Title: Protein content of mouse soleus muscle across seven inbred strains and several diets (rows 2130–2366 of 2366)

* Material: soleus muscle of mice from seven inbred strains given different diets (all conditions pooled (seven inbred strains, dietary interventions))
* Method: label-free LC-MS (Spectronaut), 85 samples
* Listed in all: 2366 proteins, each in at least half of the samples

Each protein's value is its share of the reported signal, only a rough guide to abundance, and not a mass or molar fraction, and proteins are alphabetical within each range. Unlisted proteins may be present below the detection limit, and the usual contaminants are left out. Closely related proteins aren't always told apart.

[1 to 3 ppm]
{"Gene": "Abca9", "Accession": "Q8K449", "Protein": "ATP-binding cassette sub-family A member 9"}
{"Gene": "Abcb7", "Accession": "Q61102", "Protein": "Iron-sulfur clusters transporter ABCB7, mitochondrial"}
{"Gene": "Abhd10", "Accession": "Q6PE15", "Protein": "Palmitoyl-protein thioesterase ABHD10, mitochondrial"}
{"Gene": "Abi1", "Accession": "Q8CBW3", "Protein": "Abl interactor 1"}
{"Gene": "Ablim2", "Accession": "Q8BL65", "Protein": "Actin-binding LIM protein 2"}
{"Gene": "Abra", "Accession": "Q8BUZ1", "Protein": "Actin-binding Rho-activating protein"}
{"Gene": "Ada", "Accession": "P03958", "Protein": "Adenosine deaminase"}
{"Gene": "Aebp1", "Accession": "Q640N1", "Protein": "Adipocyte enhancer-binding protein 1"}
{"Gene": "Ahcyl2/Ahcyl1", "Accession": "Q68FL4", "Protein": "Putative adenosylhomocysteinase 3"}
{"Gene": "Ak4", "Accession": "Q9WUR9", "Protein": "Adenylate kinase 4, mitochondrial"}
{"Gene": "Akap8", "Accession": "Q9DBR0", "Protein": "A-kinase anchor protein 8"}
{"Gene": "Akt2", "Accession": "Q60823", "Protein": "RAC-beta serine/threonine-protein kinase"}
{"Gene": "Aldh5a1", "Accession": "Q8BWF0", "Protein": "Succinate-semialdehyde dehydrogenase, mitochondrial"}
{"Gene": "App", "Accession": "P12023", "Protein": "Amyloid-beta precursor protein"}
{"Gene": "Arfgap1", "Accession": "Q9EPJ9", "Protein": "ADP-ribosylation factor GTPase-activating protein 1"}
{"Gene": "Armt1", "Accession": "A6H630", "Protein": "Damage-control phosphatase ARMT1"}
{"Gene": "Atad1", "Accession": "Q9D5T0", "Protein": "Outer mitochondrial transmembrane helix translocase"}
{"Gene": "Atl2", "Accession": "Q6PA06", "Protein": "Atlastin-2"}
{"Gene": "Atxn10", "Accession": "P28658", "Protein": "Ataxin-10"}
{"Gene": "Atxn2l", "Accession": "Q7TQH0", "Protein": "Ataxin-2-like protein"}
{"Gene": "Bak1", "Accession": "O08734", "Protein": "Bcl-2 homologous antagonist/killer"}
{"Gene": "Bpnt1", "Accession": "Q9Z0S1", "Protein": "3'(2'),5'-bisphosphate nucleotidase 1"}
{"Gene": "Cacng6", "Accession": "Q8VHW3", "Protein": "Voltage-dependent calcium channel gamma-6 subunit"}
{"Gene": "Cars1", "Accession": "Q9ER72", "Protein": "Cysteine--tRNA ligase, cytoplasmic"}
{"Gene": "Casp3", "Accession": "P70677", "Protein": "Caspase-3"}
{"Gene": "Ccdc50", "Accession": "Q810U5", "Protein": "Coiled-coil domain-containing protein 50"}
{"Gene": "Ccdc9b", "Accession": "A3KGF9", "Protein": "Coiled-coil domain-containing protein 9B"}
{"Gene": "Ccs", "Accession": "Q9WU84", "Protein": "Copper chaperone for superoxide dismutase"}
{"Gene": "Cd14", "Accession": "P10810", "Protein": "Monocyte differentiation antigen CD14"}
{"Gene": "Cd248", "Accession": "Q91V98", "Protein": "Endosialin"}
{"Gene": "Chtop", "Accession": "Q9CY57", "Protein": "Chromatin target of PRMT1 protein"}
{"Gene": "Coa7", "Accession": "Q921H9", "Protein": "Cytochrome c oxidase assembly factor 7"}
{"Gene": "Col4a1", "Accession": "P02463", "Protein": "Collagen alpha-1(IV) chain"}
{"Gene": "Col4a3", "Accession": "Q9QZS0", "Protein": "Collagen alpha-3(IV) chain"}
{"Gene": "Cops5", "Accession": "O35864", "Protein": "COP9 signalosome complex subunit 5"}
{"Gene": "Creg1", "Accession": "O88668", "Protein": "Protein CREG1"}
{"Gene": "Cryl1", "Accession": "Q99KP3", "Protein": "Lambda-crystallin homolog"}
{"Gene": "Crym", "Accession": "O54983", "Protein": "Ketimine reductase mu-crystallin"}
{"Gene": "Csad", "Accession": "Q9DBE0", "Protein": "Cysteine sulfinic acid decarboxylase"}
{"Gene": "Csde1", "Accession": "Q91W50", "Protein": "Cold shock domain-containing protein E1"}
{"Gene": "Csnk2a1", "Accession": "Q60737", "Protein": "Casein kinase II subunit alpha"}
{"Gene": "Ctnnb1", "Accession": "Q02248", "Protein": "Catenin beta-1"}
{"Gene": "Ctnnd1", "Accession": "P30999", "Protein": "Catenin delta-1"}
{"Gene": "Cybc1", "Accession": "Q3TYS2", "Protein": "Cytochrome b-245 chaperone 1"}
{"Gene": "Dctn1", "Accession": "O08788", "Protein": "Dynactin subunit 1"}
{"Gene": "Ddx6", "Accession": "P54823", "Protein": "Probable ATP-dependent RNA helicase DDX6"}
{"Gene": "Dhx15", "Accession": "O35286", "Protein": "ATP-dependent RNA helicase DHX15"}
{"Gene": "Dhx9", "Accession": "O70133", "Protein": "ATP-dependent RNA helicase A"}
{"Gene": "Diaph1", "Accession": "O08808", "Protein": "Protein diaphanous homolog 1"}
{"Gene": "Dmac2l", "Accession": "Q9CRA7", "Protein": "ATP synthase subunit s, mitochondrial"}
{"Gene": "Dmtn", "Accession": "Q9WV69", "Protein": "Dematin"}
{"Gene": "Dohh", "Accession": "Q99LN9", "Protein": "Deoxyhypusine hydroxylase"}
{"Gene": "Dpp7", "Accession": "Q9ET22", "Protein": "Dipeptidyl peptidase 2"}
{"Gene": "Dtd1", "Accession": "Q9DD18", "Protein": "D-aminoacyl-tRNA deacylase 1"}
{"Gene": "Dysf", "Accession": "Q9ESD7", "Protein": "Dysferlin"}
{"Gene": "Eif3a", "Accession": "P23116", "Protein": "Eukaryotic translation initiation factor 3 subunit A"}
{"Gene": "Eif3d", "Accession": "O70194", "Protein": "Eukaryotic translation initiation factor 3 subunit D"}
{"Gene": "Eif3i", "Accession": "Q9QZD9", "Protein": "Eukaryotic translation initiation factor 3 subunit I"}
{"Gene": "Eif3l", "Accession": "Q8QZY1", "Protein": "Eukaryotic translation initiation factor 3 subunit L"}
{"Gene": "Eml1", "Accession": "Q05BC3", "Protein": "Echinoderm microtubule-associated protein-like 1"}
{"Gene": "Epb41l3", "Accession": "Q9WV92", "Protein": "Band 4.1-like protein 3"}
{"Gene": "Epn2", "Accession": "Q8CHU3", "Protein": "Epsin-2"}
{"Gene": "Ezr", "Accession": "P26040", "Protein": "Ezrin"}
{"Gene": "Fam210a", "Accession": "Q8BGY7", "Protein": "Protein FAM210A"}
{"Gene": "Fam234a", "Accession": "Q8C0Z1", "Protein": "Protein FAM234A"}
{"Gene": "Farsb", "Accession": "Q9WUA2", "Protein": "Phenylalanine--tRNA ligase beta subunit"}
{"Gene": "Fbl", "Accession": "P35550", "Protein": "rRNA 2'-O-methyltransferase fibrillarin"}
{"Gene": "Fech", "Accession": "P22315", "Protein": "Ferrochelatase, mitochondrial"}
{"Gene": "Fez2", "Accession": "Q6TYB5", "Protein": "Fasciculation and elongation protein zeta-2"}
{"Gene": "Fmo2", "Accession": "Q8K2I3", "Protein": "Dimethylaniline monooxygenase [N-oxide-forming] 2"}
{"Gene": "Galt", "Accession": "Q03249", "Protein": "Galactose-1-phosphate uridylyltransferase"}
{"Gene": "Gatd1", "Accession": "Q8BFQ8", "Protein": "Glutamine amidotransferase-like class 1 domain-containing protein 1"}
{"Gene": "Gbp2", "Accession": "Q9Z0E6", "Protein": "Guanylate-binding protein 2"}
{"Gene": "Gclc", "Accession": "P97494", "Protein": "Glutamate--cysteine ligase catalytic subunit"}
{"Gene": "Gls", "Accession": "D3Z7P3", "Protein": "Glutaminase kidney isoform, mitochondrial"}
{"Gene": "Gmppb", "Accession": "Q8BTZ7", "Protein": "Mannose-1-phosphate guanylyltransferase catalytic subunit beta"}
{"Gene": "Gmps", "Accession": "Q3THK7", "Protein": "GMP synthase [glutamine-hydrolyzing]"}
{"Gene": "Golga2", "Accession": "Q921M4", "Protein": "Golgin subfamily A member 2"}
{"Gene": "Gphn", "Accession": "Q8BUV3", "Protein": "Gephyrin"}
{"Gene": "Gstm7", "Accession": "Q80W21", "Protein": "Glutathione S-transferase Mu 7"}
{"Gene": "Gstt3", "Accession": "Q99L20", "Protein": "Glutathione S-transferase theta-3"}
{"Gene": "Gtf2f2", "Accession": "Q8R0A0", "Protein": "General transcription factor IIF subunit 2"}
{"Gene": "Gucy1b1", "Accession": "O54865", "Protein": "Guanylate cyclase soluble subunit beta-1"}
{"Gene": "H6pd", "Accession": "Q8CFX1", "Protein": "GDH/6PGL endoplasmic bifunctional protein"}
{"Gene": "Hal", "Accession": "P35492", "Protein": "Histidine ammonia-lyase"}
{"Gene": "Hax1", "Accession": "O35387", "Protein": "HCLS1-associated protein X-1"}
{"Gene": "Hccs", "Accession": "P53702", "Protein": "Holocytochrome c-type synthase"}
{"Gene": "Hhatl", "Accession": "Q9D1G3", "Protein": "Protein-cysteine N-palmitoyltransferase HHAT-like protein"}
{"Gene": "Hikeshi", "Accession": "Q9DD02", "Protein": "Protein Hikeshi"}
{"Gene": "Hsph1", "Accession": "Q61699", "Protein": "Heat shock protein 105 kDa"}
{"Gene": "Ifi205a", "Accession": "Q8CGE8", "Protein": "Interferon-activable protein 205-A"}
{"Gene": "Ifitm3", "Accession": "Q9CQW9", "Protein": "Interferon-induced transmembrane protein 3"}
{"Gene": "Igfbp7", "Accession": "Q61581", "Protein": "Insulin-like growth factor-binding protein 7"}
{"Gene": "Ipo7", "Accession": "Q9EPL8", "Protein": "Importin-7"}
{"Gene": "Irs1", "Accession": "P35569", "Protein": "Insulin receptor substrate 1"}
{"Gene": "Isoc2a", "Accession": "P85094", "Protein": "Isochorismatase domain-containing protein 2A"}
{"Gene": "Ist1", "Accession": "Q9CX00", "Protein": "IST1 homolog"}
{"Gene": "Isyna1", "Accession": "Q9JHU9", "Protein": "Inositol-3-phosphate synthase 1"}
{"Gene": "Kcmf1", "Accession": "Q80UY2", "Protein": "E3 ubiquitin-protein ligase KCMF1"}
{"Gene": "Khdrbs1", "Accession": "Q60749", "Protein": "KH domain-containing, RNA-binding, signal transduction-associated protein 1"}
{"Gene": "Kpna4", "Accession": "O35343", "Protein": "Importin subunit alpha-3"}
{"Gene": "Lamtor3", "Accession": "O88653", "Protein": "Ragulator complex protein LAMTOR3"}
{"Gene": "Limd1", "Accession": "Q9QXD8", "Protein": "LIM domain-containing protein 1"}
{"Gene": "Lman2", "Accession": "Q9DBH5", "Protein": "Vesicular integral-membrane protein VIP36"}
{"Gene": "Lsm6", "Accession": "P62313", "Protein": "U6 snRNA-associated Sm-like protein LSm6"}
{"Gene": "Maob", "Accession": "Q8BW75", "Protein": "Amine oxidase [flavin-containing] B"}
{"Gene": "Map1a", "Accession": "Q9QYR6", "Protein": "Microtubule-associated protein 1A"}
{"Gene": "Mapda", "Accession": "Q80SY6", "Protein": "N6-Methyl-AMP deaminase"}
{"Gene": "Mat2b", "Accession": "Q99LB6", "Protein": "Methionine adenosyltransferase 2 subunit beta"}
{"Gene": "Mcu", "Accession": "Q3UMR5", "Protein": "Calcium uniporter protein, mitochondrial"}
{"Gene": "Mfge8", "Accession": "P21956", "Protein": "Lactadherin"}
{"Gene": "Mia2", "Accession": "Q91ZV0", "Protein": "Melanoma inhibitory activity protein 2"}
{"Gene": "Mindy1", "Accession": "Q76LS9", "Protein": "Ubiquitin carboxyl-terminal hydrolase MINDY-1"}
{"Gene": "Mlycd", "Accession": "Q99J39", "Protein": "Malonyl-CoA decarboxylase, mitochondrial"}
{"Gene": "Mrps23", "Accession": "Q8VE22", "Protein": "Small ribosomal subunit protein mS23"}
{"Gene": "Myh10", "Accession": "Q61879", "Protein": "Myosin-10"}
{"Gene": "Nek7", "Accession": "Q9ES74", "Protein": "Serine/threonine-protein kinase Nek7"}
{"Gene": "Nfs1", "Accession": "Q9Z1J3", "Protein": "Cysteine desulfurase"}
{"Gene": "Niban2", "Accession": "Q8R1F1", "Protein": "Protein Niban 2"}
{"Gene": "Nit1", "Accession": "Q8VDK1", "Protein": "Deaminated glutathione amidase"}
{"Gene": "Nploc4", "Accession": "P60670", "Protein": "Nuclear protein localization protein 4 homolog"}
{"Gene": "Nudt5", "Accession": "Q9JKX6", "Protein": "ADP-sugar pyrophosphatase"}
{"Gene": "Nudt8", "Accession": "Q9CR24", "Protein": "Mitochondrial coenzyme A diphosphatase NUDT8"}
{"Gene": "Nxn", "Accession": "P97346", "Protein": "Nucleoredoxin"}
{"Gene": "P33monox", "Accession": "Q9DBN4", "Protein": "Putative monooxygenase p33MONOX"}
{"Gene": "Pdlim4", "Accession": "P70271", "Protein": "PDZ and LIM domain protein 4"}
{"Gene": "Pef1", "Accession": "Q8BFY6", "Protein": "Peflin"}
{"Gene": "Pfkp", "Accession": "Q9WUA3", "Protein": "ATP-dependent 6-phosphofructokinase, platelet type"}
{"Gene": "Phax", "Accession": "Q9JJT9", "Protein": "Phosphorylated adapter RNA export protein"}
{"Gene": "Pir", "Accession": "Q9D711", "Protein": "Pirin"}
{"Gene": "Pitpnb", "Accession": "P53811", "Protein": "Phosphatidylinositol transfer protein beta isoform"}
{"Gene": "Plcd1", "Accession": "Q8R3B1", "Protein": "1-phosphatidylinositol 4,5-bisphosphate phosphodiesterase delta-1"}
{"Gene": "Pnpla8", "Accession": "Q8K1N1", "Protein": "Calcium-independent phospholipase A2-gamma"}
{"Gene": "Ppcdc", "Accession": "Q8BZB2", "Protein": "Phosphopantothenoylcysteine decarboxylase"}
{"Gene": "Ppie", "Accession": "Q9QZH3", "Protein": "Peptidyl-prolyl cis-trans isomerase E"}
{"Gene": "Ppp2r5a", "Accession": "Q6PD03", "Protein": "Serine/threonine-protein phosphatase 2A 56 kDa regulatory subunit alpha isoform"}
{"Gene": "Ppp2r5e", "Accession": "Q61151", "Protein": "Serine/threonine-protein phosphatase 2A 56 kDa regulatory subunit epsilon isoform"}
{"Gene": "Ppp5c", "Accession": "Q60676", "Protein": "Serine/threonine-protein phosphatase 5"}
{"Gene": "Psmd14", "Accession": "O35593", "Protein": "26S proteasome non-ATPase regulatory subunit 14"}
{"Gene": "Psmd3", "Accession": "P14685", "Protein": "26S proteasome non-ATPase regulatory subunit 3"}
{"Gene": "Pygl", "Accession": "Q9ET01", "Protein": "Glycogen phosphorylase, liver form"}
{"Gene": "Q5EBG8", "Accession": "Q5EBG8", "Protein": "Uncharacterized protein C1orf50 homolog"}
{"Gene": "Q8K207", "Accession": "Q8K207", "Protein": "Uncharacterized protein C1orf21 homolog"}
{"Gene": "Rab8b", "Accession": "P61028", "Protein": "Ras-related protein Rab-8B"}
{"Gene": "Rabggtb", "Accession": "P53612", "Protein": "Geranylgeranyl transferase type-2 subunit beta"}
{"Gene": "Rap2b/Rap2a/Rap2c", "Accession": "P61226", "Protein": "Ras-related protein Rap-2b"}
{"Gene": "Rbbp7", "Accession": "Q60973", "Protein": "Histone-binding protein RBBP7"}
{"Gene": "Rbm42", "Accession": "Q91V81", "Protein": "RNA-binding protein 42"}
{"Gene": "Rilpl1", "Accession": "Q9JJC6", "Protein": "RILP-like protein 1"}
{"Gene": "Rnase4", "Accession": "Q9JJH1", "Protein": "Ribonuclease 4"}
{"Gene": "Rp2", "Accession": "Q9EPK2", "Protein": "Protein XRP2"}
{"Gene": "Ruvbl1", "Accession": "P60122", "Protein": "RuvB-like 1"}
{"Gene": "S100a16", "Accession": "Q9D708", "Protein": "Protein S100-A16"}
{"Gene": "Sacm1l", "Accession": "Q9EP69", "Protein": "Phosphatidylinositol-3-phosphatase SAC1"}
{"Gene": "Sart1", "Accession": "Q9Z315", "Protein": "U4/U6.U5 tri-snRNP-associated protein 1"}
{"Gene": "Scamp2", "Accession": "Q9ERN0", "Protein": "Secretory carrier-associated membrane protein 2"}
{"Gene": "Scamp3", "Accession": "O35609", "Protein": "Secretory carrier-associated membrane protein 3"}
{"Gene": "Scara5", "Accession": "Q8K299", "Protein": "Scavenger receptor class A member 5"}
{"Gene": "Scpep1", "Accession": "Q920A5", "Protein": "Retinoid-inducible serine carboxypeptidase"}
{"Gene": "Scrn1", "Accession": "Q9CZC8", "Protein": "Secernin-1"}
{"Gene": "Sdf4", "Accession": "Q61112", "Protein": "45 kDa calcium-binding protein"}
{"Gene": "Sec22b", "Accession": "O08547", "Protein": "Vesicle-trafficking protein SEC22b"}
{"Gene": "Selenof", "Accession": "Q9ERR7", "Protein": "Selenoprotein F"}
{"Gene": "Septin4", "Accession": "P28661", "Protein": "Septin-4"}
{"Gene": "Serhl", "Accession": "Q9EPB5", "Protein": "Serine hydrolase-like protein"}
{"Gene": "Sf3a3", "Accession": "Q9D554", "Protein": "Splicing factor 3A subunit 3"}
{"Gene": "Sirpa", "Accession": "P97797", "Protein": "Tyrosine-protein phosphatase non-receptor type substrate 1"}
{"Gene": "Skt", "Accession": "A2AQ25", "Protein": "Sickle tail protein"}
{"Gene": "Slc1a3", "Accession": "P56564", "Protein": "Excitatory amino acid transporter 1"}
{"Gene": "Slc29a1", "Accession": "Q9JIM1", "Protein": "Equilibrative nucleoside transporter 1"}
{"Gene": "Slc44a1", "Accession": "Q6X893", "Protein": "Choline transporter-like protein 1"}
{"Gene": "Smyd5", "Accession": "Q3TYX3", "Protein": "Protein-lysine N-trimethyltransferase SMYD5"}
{"Gene": "Snrpf", "Accession": "P62307", "Protein": "Small nuclear ribonucleoprotein F"}
{"Gene": "Snx9", "Accession": "Q91VH2", "Protein": "Sorting nexin-9"}
{"Gene": "Spart", "Accession": "Q8R1X6", "Protein": "Spartin"}
{"Gene": "Speg", "Accession": "Q62407", "Protein": "Striated muscle-specific serine/threonine-protein kinase"}
{"Gene": "Spryd4", "Accession": "Q91WK1", "Protein": "SPRY domain-containing protein 4"}
{"Gene": "Sqstm1", "Accession": "Q64337", "Protein": "Sequestosome-1"}
{"Gene": "Srp14", "Accession": "P16254", "Protein": "Signal recognition particle 14 kDa protein"}
{"Gene": "Srxn1", "Accession": "Q9D975", "Protein": "Sulfiredoxin-1"}
{"Gene": "Stam", "Accession": "P70297", "Protein": "Signal transducing adapter molecule 1"}
{"Gene": "Stx16", "Accession": "Q8BVI5", "Protein": "Syntaxin-16"}
{"Gene": "Surf6", "Accession": "P70279", "Protein": "Surfeit locus protein 6"}
{"Gene": "Syn1", "Accession": "O88935", "Protein": "Synapsin-1"}
{"Gene": "Tcea3", "Accession": "P23881", "Protein": "Transcription elongation factor A protein 3"}
{"Gene": "Tecr", "Accession": "Q9CY27", "Protein": "Very-long-chain enoyl-CoA reductase"}
{"Gene": "Tfeb", "Accession": "Q9R210", "Protein": "Transcription factor EB"}
{"Gene": "Thbs1", "Accession": "P35441", "Protein": "Thrombospondin-1"}
{"Gene": "Timm50", "Accession": "Q9D880", "Protein": "Mitochondrial import inner membrane translocase subunit TIM50"}
{"Gene": "Tinagl1", "Accession": "Q99JR5", "Protein": "Tubulointerstitial nephritis antigen-like"}
{"Gene": "Tjp1", "Accession": "P39447", "Protein": "Tight junction protein 1"}
{"Gene": "Tnpo1", "Accession": "Q8BFY9", "Protein": "Transportin-1"}
{"Gene": "Tsc22d4", "Accession": "Q9EQN3", "Protein": "TSC22 domain family protein 4"}
{"Gene": "Tsg101", "Accession": "Q61187", "Protein": "Tumor susceptibility gene 101 protein"}
{"Gene": "U2af1", "Accession": "Q9D883", "Protein": "Splicing factor U2AF 35 kDa subunit"}
{"Gene": "Uba3", "Accession": "Q8C878", "Protein": "NEDD8-activating enzyme E1 catalytic subunit"}
{"Gene": "Ube2f", "Accession": "Q9CY34", "Protein": "NEDD8-conjugating enzyme UBE2F"}
{"Gene": "Uqcc4", "Accession": "Q6RUT7", "Protein": "Ubiquinol-cytochrome c reductase complex assembly factor 4"}
{"Gene": "Use1", "Accession": "Q9CQ56", "Protein": "Vesicle transport protein USE1"}
{"Gene": "Vars1", "Accession": "Q9Z1Q9", "Protein": "Valine--tRNA ligase"}
{"Gene": "Vps25", "Accession": "Q9CQ80", "Protein": "Vacuolar protein-sorting-associated protein 25"}
{"Gene": "Vps37c", "Accession": "Q8R105", "Protein": "Vacuolar protein sorting-associated protein 37C"}
{"Gene": "Washc2", "Accession": "Q6PGL7", "Protein": "WASH complex subunit 2"}
{"Gene": "Wnk1", "Accession": "P83741", "Protein": "Serine/threonine-protein kinase WNK1"}
{"Gene": "Zfand2b", "Accession": "Q91X58", "Protein": "AN1-type zinc finger protein 2B"}

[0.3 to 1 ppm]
{"Gene": "Abcf1", "Accession": "Q6P542", "Description": "ATP-binding cassette sub-family F member 1"}
{"Gene": "Aox1", "Accession": "O54754", "Description": "Aldehyde oxidase 1"}
{"Gene": "Asl", "Accession": "Q91YI0", "Description": "Argininosuccinate lyase"}
{"Gene": "Atp6v1d", "Accession": "P57746", "Description": "V-type proton ATPase subunit D"}
{"Gene": "Bles03", "Accession": "Q8VD62", "Description": "UPF0696 protein C11orf68 homolog"}
{"Gene": "Bloc1s4", "Accession": "Q8VED2", "Description": "Biogenesis of lysosome-related organelles complex 1 subunit 4"}
{"Gene": "F13b", "Accession": "Q07968", "Description": "Coagulation factor XIII B chain"}
{"Gene": "Gnl1", "Accession": "P36916", "Description": "Guanine nucleotide-binding protein-like 1"}
{"Gene": "Hemk2", "Accession": "Q6SKR2", "Description": "Methyltransferase HEMK2"}
{"Gene": "Hnrnpll", "Accession": "Q921F4", "Description": "Heterogeneous nuclear ribonucleoprotein L-like"}
{"Gene": "Igkv12-41", "Accession": "P01635", "Description": "Immunoglobulin kappa chain variable 12-41"}
{"Gene": "Ilf3", "Accession": "Q9Z1X4", "Description": "Interleukin enhancer-binding factor 3"}
{"Gene": "Impdh2", "Accession": "P24547", "Description": "Inosine-5'-monophosphate dehydrogenase 2"}
{"Gene": "Itgb1bp2", "Accession": "Q9R000", "Description": "Integrin beta-1-binding protein 2"}
{"Gene": "Mrpl53", "Accession": "Q9D1H8", "Description": "Large ribosomal subunit protein mL53"}
{"Gene": "Optn", "Accession": "Q8K3K8", "Description": "Optineurin"}
{"Gene": "Pank4", "Accession": "Q80YV4", "Description": "4'-phosphopantetheine phosphatase"}
{"Gene": "Pfkl", "Accession": "P12382", "Description": "ATP-dependent 6-phosphofructokinase, liver type"}
{"Gene": "Ptrh2", "Accession": "Q8R2Y8", "Description": "Peptidyl-tRNA hydrolase 2, mitochondrial"}
{"Gene": "Rbp7", "Accession": "Q9EPC5", "Description": "Retinoid-binding protein 7"}
{"Gene": "Rgs10", "Accession": "Q9CQE5", "Description": "Regulator of G-protein signaling 10"}
{"Gene": "Rhob", "Accession": "P62746", "Description": "Rho-related GTP-binding protein RhoB"}
{"Gene": "Ripk1", "Accession": "Q60855", "Description": "Receptor-interacting serine/threonine-protein kinase 1"}
{"Gene": "Rpl32", "Accession": "P62911", "Description": "Large ribosomal subunit protein eL32"}
{"Gene": "Sbds", "Accession": "P70122", "Description": "Ribosome maturation protein SBDS"}
{"Gene": "Siglec1", "Accession": "Q62230", "Description": "Sialoadhesin"}
{"Gene": "Snx18", "Accession": "Q91ZR2", "Description": "Sorting nexin-18"}
{"Gene": "Snx27", "Accession": "Q3UHD6", "Description": "Sorting nexin-27"}
{"Gene": "Stxbp3", "Accession": "Q60770", "Description": "Syntaxin-binding protein 3"}
{"Gene": "Vamp4", "Accession": "O70480", "Description": "Vesicle-associated membrane protein 4"}
{"Gene": "Wbp11", "Accession": "Q923D5", "Description": "WW domain-binding protein 11"}

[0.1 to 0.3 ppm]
{"Gene": "Ero1a", "Accession": "Q8R180", "Name": "ERO1-like protein alpha"}